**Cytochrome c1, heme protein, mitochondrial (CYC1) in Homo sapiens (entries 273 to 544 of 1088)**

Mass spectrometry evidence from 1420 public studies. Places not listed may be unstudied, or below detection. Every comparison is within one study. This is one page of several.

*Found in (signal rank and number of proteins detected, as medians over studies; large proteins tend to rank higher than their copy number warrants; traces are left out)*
• brain endothelial cells	#1100 of 8500 (1 study)
• HBLAK cells	#560 of 2400 (1 study)
• cholangiocytes	#990 of 7500 (1 study)
• SW1710 cells	#580 of 2500 (1 study)
• paraganglioma	#670 of 3500 (1 study)
• A549-ACE2 cells (Homo sapiens with Severe acute respiratory syndrome coronavirus 2)	#870 of 5700 (3 studies, 630 to 1400)
• Ewing sarcoma cells	#990 of 7300 (1 study)
• HepAD38 cells	#770 of 4400 (1 study)
• A549 cells	#920 of 6200 (30 studies, middle half 610 to 1800)
• epithelial cells	#620 of 2900 (1 study)
• Mono-Mac-6 cells	#900 of 6000 (1 study)
• Ramos cells	#790 of 4500 (5 studies, 370 to 1600)
• pancreatic tumor epithelium	#660 of 3200 (1 study)
• HGEK-16 gingival keratinocytes	#650 of 3100 (1 study)
• epidermis	#480 of 1700 (4 studies, 300 to 1200)
• DU145 cells	#930 of 6200 (2 studies, 720 to 1100)
• oral squamous cell carcinoma	#800 of 4600 (1 study)
• MCF7 cells	#760 of 4200 (34 studies, middle half 500 to 1000)
• iPSC-derived myoblasts	#890 of 5700 (1 study)
• iPSC-derived astrocytes	#970 of 6800 (4 studies, 450 to 1400)
• Calu-3 cells (Homo sapiens with Severe acute respiratory syndrome coronavirus 2)	#1000 of 7400 (4 studies, 580 to 3100)
• sperm	#680 of 3300 (8 studies, middle half 550 to 840)
• HGEK-16 gingival keratinocytes (Homo sapiens with Aggregatibacter aphrophilus)	#680 of 3300 (1 study)
• cultured cancer cells	#1100 of 8300 (1 study)
• lentoid bodies	#1100 of 8700 (1 study)
• placental villi	#680 of 3200 (1 study)
• K562 cells	#930 of 6000 (22 studies, middle half 640 to 1200)
• A549 cells (Homo sapiens with Influenza B virus)	#880 of 5300 (1 study)
• NCI-H1650 cells	#700 of 3300 (1 study)
• LN-229 cells	#650 of 2900 (1 study)
• articular chondrocytes	#1000 of 7200 (1 study)
• blood outgrowth endothelial cells	#1100 of 8300 (1 study)
• OCI-AML3 cells	#800 of 4300 (3 studies, 540 to 1400)
• PL-21 cells	#930 of 5700 (1 study)
• HGEK-16 gingival keratinocytes (Homo sapiens with Aggregatibacter aphrophilus with Aggregatibacter actinomycetemcomitans)	#710 of 3300 (1 study)
• DAOY cells	#950 of 5900 (2 studies, 760 to 1100)
• 143B cells	#830 of 4500 (1 study)
• SW480 cells	#1000 of 6500 (9 studies, middle half 740 to 2400)
• pancreatic β-like cell spheroids	#600 of 2400 (1 study)
• MCF7-TR cells	#700 of 3100 (1 study)
• HT-1080 cells	#880 of 5000 (5 studies, 680 to 2200)
• PSN1 cells	#1200 of 8900 (1 study)
• craniopharyngioma	#750 of 3600 (1 study)
• DLD-1 cells	#810 of 4200 (8 studies, middle half 650 to 910)
• A549-ACE2 cells	#940 of 5700 (3 studies, 760 to 1400)
• KBM-7 cells	#1100 of 7500 (1 study)
• Huh7 cells (Homo sapiens with MERS coronavirus)	#1000 of 6900 (1 study)
• placental villi (Homo sapiens with Zika virus)	#710 of 3200 (1 study)
• HFE145 cells	#620 of 2400 (1 study)
• 293T cells	#920 of 5400 (2 studies, 840 to 1000)
• tumor pericytes	#950 of 5600 (1 study)
• HAP1 cells	#1100 of 7000 (12 studies, middle half 680 to 1600)
• iris	#670 of 2800 (1 study)
• KM12 cells	#950 of 5500 (2 studies, 900 to 1000)
• mobilized peripheral blood CD34+ cells	#1200 of 8300 (1 study)
• hepatocytes	#760 of 3500 (7 studies, 620 to 880)
• outer annulus fibrosus	#500 of 1500 (1 study)
• bone marrow leukemic blasts	#600 of 2200 (1 study)
• esophagus	#750 of 3400 (5 studies, 360 to 1900)
• CD34+ bone marrow cells	#830 of 4100 (1 study)
• HUVEC	#1000 of 6500 (5 studies, 300 to 2500)
• MDA-MB-468 cells	#950 of 5400 (4 studies, 700 to 1800)
• aortic smooth muscle cells	#940 of 5300 (1 study)
• SK-MEL-239 cells	#890 of 4700 (1 study)
• gastric tumor tissue	#500 of 1500 (1 study)
• SD-1 cells	#990 of 5700 (1 study)
• HEK293 cells	#1000 of 5900 (48 studies, middle half 770 to 1400)
• NCI-H2030 cells	#990 of 5600 (2 studies, 820 to 1200)
• A375 cells	#990 of 5600 (14 studies, middle half 830 to 1400)
• H441 cells	#1100 of 7600 (3 studies, 860 to 2100)
• fibroblasts	#1000 of 5700 (6 studies, 900 to 4500)
• hepatocyte-like cells	#760 of 3300 (1 study)
• inner annulus fibrosus	#410 of 970 (1 study)
• colon submucosa/wall	#730 of 3000 (1 study)
• kidney organoids	#830 of 3800 (2 studies, 490 to 1200)
• adipocytes	#820 of 3700 (2 studies, 560 to 1100)
• differentiated neurons	#760 of 3200 (1 study)
• proximal tubular epithelial cells	#1100 of 6400 (1 study)
• lung tumor	#920 of 4700 (5 studies, 450 to 1200)
• neuroblastoma cells	#830 of 3800 (1 study)
• induced pluripotent stem cells	#1100 of 7000 (20 studies, middle half 700 to 1600)
• hepatocyte spheroids	#770 of 3200 (3 studies, 620 to 820)
• adrenal medulla	#670 of 2400 (1 study)
• HEK293T cells	#990 of 5300 (43 studies, middle half 710 to 1500)
• NUGC cells	#650 of 2200 (1 study)
• AMO-1 cells	#990 of 5300 (1 study)
• UT-7 cells	#1000 of 5900 (1 study)
• N/TERT keratinocytes	#940 of 4700 (1 study)
• A1847 cells	#910 of 4400 (1 study)
• U2OS cells	#950 of 4800 (20 studies, middle half 610 to 1400)
• MO3.13 cells	#680 of 2400 (2 studies, 450 to 900)
• NBL-S cells	#860 of 3900 (1 study)
• naive B cells	#790 of 3300 (2 studies, 720 to 860)
• cerebral arteries	#280 of 430 (1 study)
• visceral adipose tissue	#660 of 2300 (3 studies, 630 to 790)
• ileal surface epithelium	#450 of 1100 (1 study)
• low-grade serous ovarian carcinoma cell lines	#1000 of 5500 (1 study)
• MM.1S cells	#1100 of 5900 (7 studies, 620 to 3600)
• Caco-2 cells	#940 of 4500 (5 studies, 660 to 1200)
• LPS141 cells	#1100 of 6600 (1 study)
• Caki-1 cells	#660 of 2200 (3 studies, 400 to 1500)
• CaOV3 cells	#1000 of 5000 (1 study)
• NB1 cells	#1300 of 8300 (2 studies, 700 to 1900)
• iPSC-derived macrophages	#940 of 4500 (4 studies, 360 to 1800)
• HPAF-II cells	#730 of 2700 (3 studies, 340 to 850)
• iPSC-derived podocytes	#820 of 3400 (1 study)
• esophageal epithelium	#710 of 2500 (1 study)
• D283 Med cells	#1400 of 9600 (1 study)
• KG-1a cells	#1100 of 6000 (1 study)
• meningioma	#570 of 1600 (2 studies, 420 to 720)
• HL-60 cells	#960 of 4600 (6 studies, 460 to 1900)
• NB4 cells	#990 of 4900 (2 studies, 780 to 1200)
• A673 cells	#1100 of 5900 (2 studies, 580 to 1600)
• NP/inner annulus fibrosus	#450 of 990 (1 study)
• glioblastoma	#840 of 3400 (8 studies, middle half 520 to 1200)
• AC16 cells	#1100 of 6500 (2 studies, 1100 to 1200)
• platelets	#820 of 3300 (6 studies, 560 to 1800)
• SK-HEP-1 cells	#860 of 3600 (1 study)
• brain microvascular endothelial cells	#1000 of 4900 (5 studies, 840 to 2200)
• monocyte-derived dendritic cells	#660 of 2100 (1 study)
• skeletal muscle organoids	#440 of 920 (1 study)
• CD4+CCR6+ T cells	#1000 of 5000 (1 study)
• A2780 cells	#1100 of 6100 (4 studies, 870 to 1200)
• appendix	#650 of 2000 (1 study)
• U-87 MG cells	#1000 of 5200 (4 studies, 600 to 1800)
• NCI-H23 cells	#1100 of 5400 (2 studies, 880 to 1300)
• bone marrow reticulocytes	#610 of 1700 (1 study)
• CD4+ CAR-T cells	#1000 of 5100 (1 study)
• ChiPS4 cells	#910 of 3900 (1 study)
• cortical organoids	#1000 of 4900 (4 studies, 610 to 1900)
• PL45 cells	#740 of 2500 (1 study)
• retina	#950 of 4100 (2 studies, 570 to 1300)
• urinary bladder	#1000 of 4600 (1 study)
• RC-K8 cells	#1300 of 7800 (1 study)
• BT-474 cells	#1300 of 7700 (2 studies, 460 to 2200)
• brain organoids (Homo sapiens with Oropouche virus)	#1100 of 5200 (1 study)
• low-grade serous ovarian cancer cells	#870 of 3400 (1 study)
• HaCaT cells	#850 of 3200 (8 studies, middle half 650 to 1300)
• dermal fibroblasts	#1100 of 5000 (9 studies, middle half 930 to 1300)
• THP-1 cells	#980 of 4200 (18 studies, middle half 540 to 1200)
• BxPC-3 cells	#880 of 3300 (3 studies, 880 to 1000)
• mature monocyte-derived dendritic cells	#930 of 3800 (1 study)
• SeAx cells	#900 of 3500 (1 study)
• WPMY-1 cells	#840 of 3100 (1 study)
• SK-N-BE(2) cells	#1200 of 6600 (2 studies, 980 to 1500)
• dermis	#760 of 2500 (2 studies, 360 to 1200)
• CD34+ hematopoietic stem/progenitor cells	#1300 of 7000 (1 study)
• PC-3 and PC-3M cells	#780 of 2600 (1 study)
• adipose tissue mast cells	#830 of 3000 (1 study)
• OE19 cells	#870 of 3200 (1 study)
• pancreatic islets	#1000 of 4700 (3 studies, 880 to 1500)
• amygdala	#640 of 1700 (1 study)
• OE33 cells	#1000 of 4600 (2 studies, 760 to 1300)
• brainstem organoids	#840 of 3000 (1 study)
• JJN-3 cells	#1400 of 8400 (1 study)
• SK-N-BE(2) cells (Homo sapiens with Human alphaherpesvirus 3)	#1200 of 5600 (1 study)
• prefrontal cortex	#1100 of 5000 (2 studies, 170 to 2000)
• prostate	#780 of 2500 (3 studies, 750 to 1200)
• neurons	#1200 of 5800 (1 study)
• SET-2 cells	#1200 of 5900 (1 study)
• granulosa cells	#980 of 4000 (4 studies, 630 to 1400)
• monocytes	#840 of 2900 (4 studies, 260 to 2300)
• pancreatic tumor	#1100 of 5100 (4 studies, 660 to 1600)
• A549 cells (Homo sapiens with Human adenovirus C serotype 5)	#1200 of 5600 (1 study)
• subcutaneous adipose tissue	#870 of 3100 (4 studies, 600 to 1900)
• MNT-1 cells	#1200 of 5800 (2 studies, 730 to 1700)
• synovial fibroblasts	#1200 of 6000 (1 study)
• olfactory bulb	#880 of 3000 (2 studies, 660 to 1100)
• liver sinusoidal endothelial cells	#1300 of 6800 (1 study)
• LS174T cells	#1100 of 4700 (2 studies, 970 to 1200)
• monocyte-derived mature dendritic cells (Homo sapiens with Human alphaherpesvirus 1)	#1000 of 3900 (1 study)
• cytotrophoblast progenitor cells	#860 of 2900 (1 study)
• chorionic villi	#620 of 1500 (1 study)
• MDA-MB-435 cells	#720 of 2000 (1 study)
• HGEK-16 gingival keratinocytes (Homo sapiens with Aggregatibacter actinomycetemcomitans)	#920 of 3300 (1 study)
• KMS-34 cells	#1100 of 4700 (1 study)
• mature monocyte-derived dendritic cells (Homo sapiens with human herpesvirus 1)	#990 of 3800 (1 study)
• A431/CCKBR cells	#960 of 3500 (1 study)
• SK-N-SH cells	#930 of 3300 (1 study)
• double-positive cells	#1200 of 5800 (1 study)
• naive T cells	#1200 of 5400 (1 study)
• CD8+ T cells	#790 of 2400 (4 studies, 760 to 1300)
• SW48 cells	#940 of 3400 (1 study)
• glioblastoma tumor	#920 of 3100 (1 study)
• monocyte-derived mature dendritic cells	#1000 of 3900 (1 study)
• Expi293F cells	#960 of 3400 (1 study)
• Caco-2 cells (Homo sapiens with Severe acute respiratory syndrome coronavirus 2)	#1200 of 5200 (3 studies, 1100 to 1200)
• intervertebral disc (Homo sapiens with Mycobacterium tuberculosis)	#610 of 1400 (1 study)
• naive pluripotent stem cells	#1100 of 4300 (1 study)
• Hs 766T cells	#810 of 2400 (2 studies, 550 to 1100)
• JeKo-1 cells	#1200 of 5500 (1 study)
• monocyte-derived mature dendritic cells (Homo sapiens with Human alphaherpesvirus 2)	#1000 of 3900 (1 study)
• memory T cells	#1200 of 5500 (1 study)
• SK-MEL-2 cells	#1400 of 6600 (1 study)
• T47D cells	#1000 of 3800 (7 studies, 420 to 3600)
• AGS cells	#1200 of 5300 (3 studies, 1100 to 1300)
• differentiated neural progenitor cells	#1300 of 5900 (1 study)
• meibomian gland carcinoma cells	#1000 of 3800 (1 study)
• SUM159PT cells	#1200 of 5500 (5 studies, 590 to 3600)
• MDA-MB-231 cells	#1200 of 4700 (33 studies, middle half 900 to 1600)
• meninges	#880 of 2800 (2 studies, 640 to 1100)
• VL-17A cells	#1300 of 6100 (1 study)
• HBEC3-KT cells	#1100 of 4600 (1 study)
• NT2 cells	#1300 of 6100 (2 studies, 1300 to 1400)
• SW620 cells	#1200 of 5000 (6 studies, 780 to 2600)
• EA.hy926 cells	#1500 of 7900 (2 studies, 1300 to 1700)
• U251 cells	#1200 of 5400 (3 studies, 1100 to 3200)
• NCI-H292 cells	#760 of 2000 (1 study)
• mature monocyte-derived dendritic cells (Homo sapiens with human herpesvirus 2)	#1100 of 3800 (1 study)
• iPSC-derived neural cells	#1500 of 8300 (1 study)
• anterior lens capsule	#1300 of 5500 (1 study)
• telencephalic organoids	#1300 of 5900 (1 study)
• oocytes	#750 of 1900 (1 study)
• OSU-CLL cells	#500 of 840 (1 study)
• ERα-CALUX cells	#1200 of 4700 (1 study)
• RPE1 cells	#1100 of 3800 (4 studies, 740 to 1600)
• thrombus	#720 of 1800 (2 studies, 570 to 880)
• 786-O cells	#750 of 1900 (2 studies, 710 to 800)
• pluripotent stem cell-derived neurons	#1100 of 4100 (1 study)
• hematopoietic stem cells	#1000 of 3500 (1 study)
• MKN cells	#820 of 2200 (1 study)
• intracellular in epithelial cells (Pseudomonas aeruginosa with Homo sapiens)	#1100 of 4200 (1 study)
• BEAS-2B cells	#1200 of 5100 (2 studies, 1100 to 1400)
• HFF-1 cells	#1200 of 4700 (4 studies, 700 to 1700)
• hepatic progenitor cells	#1000 of 3400 (1 study)
• umbilical vein endothelial cells	#1300 of 5600 (4 studies, 850 to 1500)
• motor cortex	#970 of 3000 (1 study)
• bone marrow mesenchymal progenitor cells	#1000 of 3500 (1 study)
• prostate tumor xenograft	#680 of 1500 (1 study)
• astrocytes (Homo sapiens with Human immunodeficiency virus 1 with Severe acute respiratory syndrome coronavirus 2)	#1300 of 5600 (1 study)
• Flp-In T-REx 293 cells	#1600 of 8300 (1 study)
• LS180 cells	#1800 of 11000 (1 study)
• keratinocytes	#1100 of 4100 (6 studies, 870 to 1400)
• MDA-MB-436 cells	#720 of 1600 (1 study)
• BT-549 cells	#1500 of 7000 (3 studies, 760 to 3600)
• carotid atherosclerotic plaque	#1200 of 4400 (1 study)
• astrocytes (Homo sapiens with Severe acute respiratory syndrome coronavirus 2)	#1300 of 5600 (1 study)
• bone marrow stromal stem cells	#1100 of 3700 (1 study)
• JSQ-3 cells	#1000 of 3300 (1 study)
• 451Lu cells	#1100 of 4000 (1 study)
• SUIT-2 cells	#860 of 2300 (2 studies, 750 to 970)
• trigeminal ganglion	#860 of 2300 (1 study)
• T-REx-293 cells	#1500 of 7100 (2 studies, 1400 to 1600)
• cancer-associated fibroblasts	#1500 of 6700 (2 studies, 540 to 2400)
• epidermal keratinocytes	#980 of 2900 (3 studies, 670 to 1800)
• iPSC-derived dopaminergic neurons	#1700 of 8800 (1 study)
• SK-N-SH cells (Homo sapiens with West Nile virus)	#1000 of 3200 (1 study)
• Ishikawa cells	#1300 of 5400 (2 studies, 580 to 2100)
• bone marrow mesenchymal stem cells	#1200 of 4000 (3 studies, 570 to 2400)
• cortical neurons	#850 of 2200 (1 study)
• brown adipocytes	#1000 of 3100 (1 study)
• femoral artery	#1100 of 3600 (1 study)
• trophectoderm-like cells	#1700 of 8600 (1 study)
• duodenum	#670 of 1300 (2 studies, 610 to 730)
• astrocytes	#1200 of 4000 (3 studies, 820 to 1400)
• H1688 cells	#860 of 2200 (1 study)
• SH-SY5Y cells	#1600 of 7500 (13 studies, middle half 1200 to 3100)
• nasal epithelium ALI culture (Homo sapiens with Severe acute respiratory syndrome coronavirus 2)	#1200 of 4300 (1 study)
• HFFF-TERT fibroblasts (Homo sapiens with Human betaherpesvirus 5)	#1600 of 7800 (1 study)
• B-ALL cells	#790 of 1800 (1 study)
• skin	#1100 of 3400 (11 studies, middle half 930 to 1500)
• U937 cells	#1400 of 5800 (5 studies, 1000 to 2200)
• thyroid	#820 of 1900 (3 studies, 250 to 940)
• ECRF24 cells	#1100 of 3300 (1 study)
• liver spheroids	#1100 of 3700 (2 studies, 500 to 1800)
• Huh7 cells (Homo sapiens with SARS coronavirus)	#1500 of 6500 (1 study)
• neuroepithelial stem cells	#1100 of 3200 (1 study)
• urothelial tumoroids	#1200 of 3800 (1 study)
• HFF-1 cells (Homo sapiens with Human betaherpesvirus 5)	#1300 of 5100 (1 study)
• hCMEC/D3 cells	#1400 of 5500 (2 studies, 870 to 1900)
• CD8+ T cell clones	#1000 of 2800 (1 study)
• nasal epithelium ALI culture	#1200 of 4300 (1 study)